Proteasome subunit alpha type-2 (Prosalpha2), Drosophila melanogaster

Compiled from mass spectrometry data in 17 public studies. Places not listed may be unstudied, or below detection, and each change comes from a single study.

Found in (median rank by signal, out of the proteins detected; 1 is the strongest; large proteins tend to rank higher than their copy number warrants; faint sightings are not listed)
preblastoderm embryo extract | rank 170 of 2500 (1 study)
S2R+ cells | rank 470 of 4200 (1 study)
testis | rank 570 of 5700 (1 study)
embryo | rank 320 of 1600 (1 study)
S2 cells (Drosophila melanogaster with Cricket paralysis virus) | rank 320 of 1400 (1 study)
S2 cells | rank 340 of 1400 (1 study)
whole body | rank 880 of 4900 (2 studies, 850 to 900)
head | rank 1200 of 5300 (3 studies, 1000 to 2000)
prepupa | rank 1500 of 6900 (1 study)
midgut | rank 740 of 1400 (3 studies, 650 to 960)
male accessory gland | rank 1000 of 1600 (1 study)
flight muscle | rank 1300 of 2200 (1 study)

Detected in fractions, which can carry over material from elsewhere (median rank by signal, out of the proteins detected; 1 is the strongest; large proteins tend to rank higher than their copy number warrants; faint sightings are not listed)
L2-4 cells, cytoplasm | rank 190 of 3300 (1 study)
L2-4 cells, soluble nuclear extract | rank 260 of 3800 (1 study)
L2-4 cells, membranes | rank 320 of 3900 (1 study)
L2-4 cells, chromatin | rank 310 of 3400 (1 study)
L2-4 cells, final pellet | rank 910 of 3300 (1 study)

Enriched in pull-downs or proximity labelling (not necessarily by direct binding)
NeutrAvidin pull-downs of biotinylated proteins from fat body of Drosophila melanogaster larvae 0 h after wing imaginal disc ablation; cytosolic V5-TurboID vs lacZ without TurboID: 3.5× (n=3)